## CPEB3, Cytoplasmic polyadenylation element-binding protein 3, Homo sapiens

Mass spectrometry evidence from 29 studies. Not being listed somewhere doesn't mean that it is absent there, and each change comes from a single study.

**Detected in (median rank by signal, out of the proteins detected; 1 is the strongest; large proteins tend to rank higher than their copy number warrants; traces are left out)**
prefrontal cortex [no. 2900 of 8500 (1 study)]
cerebral cortex [no. 2500 of 6200 (2 studies, 2100 to 3000)]
white matter [no. 2900 of 6900 (1 study)]
brain [no. 2500 of 4700 (3 studies, 2300 to 3400)]
parietal cortex [no. 2400 of 3700 (1 study)]
premotor cortex [no. 2400 of 3700 (1 study)]
hippocampus [no. 2800 of 4100 (1 study)]
substantia nigra [no. 3200 of 5000 (2 studies)]
iPSC-derived neurons [no. 4400 of 7600 (2 studies, 3200 to 5600)]
NCI-H929 cells [no. 5100 of 8500 (1 study)]
NCI-H660 cells [no. 6200 of 9500 (1 study)]
head and neck squamous cell carcinoma tumor [no. 6400 of 9200 (1 study)]
Merkel cell carcinoma xenograft tumor (Homo sapiens with Mus musculus) [no. 7100 of 11000 (1 study)]

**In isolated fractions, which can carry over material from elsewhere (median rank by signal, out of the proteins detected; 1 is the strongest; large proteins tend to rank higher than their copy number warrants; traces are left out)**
cerebral cortex, sarkosyl-insoluble fraction [no. 380 of 1800 (1 study)]

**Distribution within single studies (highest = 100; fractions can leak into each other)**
thyroid cancer cells 100, kidney cancer cell lines 96, bone cancer cell lines 71, skin cancer cell lines 57, down to soft tissue cancer cell lines 13
SUM185PE cells 100, HCC1599 cells 72, MDA-MB-453 cells 69, MDA-MB-468 cells 68, down to HCC2157 cells 48

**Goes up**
gefitinib (48 h) vs untreated, both with control siRNA — human A431 epidermoid carcinoma cells — 1.3-fold (n=3)
TGS1 knockdown vs control shRNA — human acute myeloid leukaemia cells — 1.9-fold (n=3)
cortical organoids (IDMA medium) vs undifferentiated iPSCs — 10-week cortical organoids differentiated from human induced pluripotent stem cells vs human induced pluripotent stem cells (UCLiOO017-A-1 line) — quantified only in IDMA organoid (n=3)
cortical organoids (BrainPhys medium) vs undifferentiated iPSCs — 10-week cortical organoids differentiated from human induced pluripotent stem cells vs human induced pluripotent stem cells (UCLiOO017-A-1 line) — quantified only in BrainPhys organoid (n=3)
day 3 of neuronal differentiation vs undifferentiated iPSCs — human KOLF2.1J iPSCs differentiated into neurons in culture — 4.7-fold (n=5)
day 7 of neuronal differentiation vs undifferentiated iPSCs — human KOLF2.1J iPSCs differentiated into neurons in culture — 16-fold (n=5)
day 10 of neuronal differentiation vs undifferentiated iPSCs — human KOLF2.1J iPSCs differentiated into neurons in culture — 24-fold (n=5)
day 14 of neuronal differentiation vs undifferentiated iPSCs — human KOLF2.1J iPSCs differentiated into neurons in culture — 27-fold (n=5); this study has 2 more such comparisons
ALKAL2 with lorlatinib vs ALKAL2 alone, 24 h — human NB1 neuroblastoma cells — 1.4-fold (n=2)
IFN-γ (48 h) vs no IFN-γ, both with negative control siRNA — human NCI-H1944 lung adenocarcinoma cells — 1.4-fold (n=3)

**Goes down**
22Rv1 prostate cancer cells vs benign RWPE-1 cells, both in MEM — human 22Rv1 prostate cancer cells vs human RWPE-1 benign prostate epithelial cells — quantified only in RWPE-1 MEM (n=3)
3D culture vs 2D adherent culture, control shGFP cells — human A673 Ewing sarcoma cells — 1.6-fold (n=3)
c9+FTLD-TDP vs healthy control — brain tissue from human donors — 4.6-fold (n=10)
HSV-1 (MOI 0.1, 5 days) vs mock infection — human iPSC-derived (KOLF2.1J) neurons differentiated for 21 days — 1.8-fold (n=3)
HSV-1 (MOI 1, 5 days) vs mock infection — human iPSC-derived (KOLF2.1J) neurons differentiated for 21 days — 1.8-fold (n=3)
PC3 prostate cancer cells vs benign RWPE-1 cells, both in MEM — human PC3 prostate cancer cells vs human RWPE-1 benign prostate epithelial cells — quantified only in RWPE-1 MEM (n=3)

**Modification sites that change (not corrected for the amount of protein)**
S192 phosphorylation (Q8NE35): DYRK1A(WT)-SFB overexpression vs parental — human RPE-1 retinal pigment epithelial cells — 2-fold higher (n=4)
S192 phosphorylation (Q8NE35): kinase-dead DYRK1A(K188R)-SFB vs wild-type DYRK1A-SFB overexpression — human RPE-1 retinal pigment epithelial cells — 1.6-fold lower (n=4)